# Fanconi anemia group M protein homolog (Fancm), Mus musculus

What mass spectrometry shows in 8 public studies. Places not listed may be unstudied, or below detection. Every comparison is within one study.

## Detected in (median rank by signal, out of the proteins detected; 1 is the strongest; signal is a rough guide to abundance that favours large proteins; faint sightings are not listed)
  cortical GFP-negative cells [#2400 of 4700 (1 study)]
  kidney glomerulus [#3700 of 8800 (1 study)]
  striatum [#4400 of 7800 (1 study)]
  embryonic stem cells [#5300 of 7700 (2 studies, 4900 to 5600)]

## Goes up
  Ndufs4 knockout vs non-targeting control, in allograft tumors of mouse melanoma cells grown in C57BL/6 mice: 1.3x (n=4)

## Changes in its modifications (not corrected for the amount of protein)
  S1368 phosphorylation (Q8BGE5): EPO vs untreated, wild-type JAK2, in mouse Ba/F3 pro-B cells expressing JAK2: 1.6x lower (n=4)
  S1637 and/or S1638 phosphorylation (Q8BGE5): 24 h of epiblast-like cell induction vs untreated, in mouse embryonic stem cells (E14TG2a) differentiated towards epiblast-like cells: 3.2x lower (n=4)
  S1637 and/or S1638 phosphorylation (Q8BGE5): 72 h of epiblast-like cell induction vs untreated, in mouse embryonic stem cells (E14TG2a) differentiated towards epiblast-like cells: 4.3x lower (n=4)
  S1722 phosphorylation (Q8BGE5): 72 h of epiblast-like cell induction vs untreated, in mouse embryonic stem cells (E14TG2a) differentiated towards epiblast-like cells: 3.5x lower (n=4)
  T1378 and/or S1379 and/or S1381 phosphorylation (Q8BGE5): EPO vs untreated, wild-type JAK2, in mouse Ba/F3 pro-B cells expressing JAK2: 3.3x lower (n=4)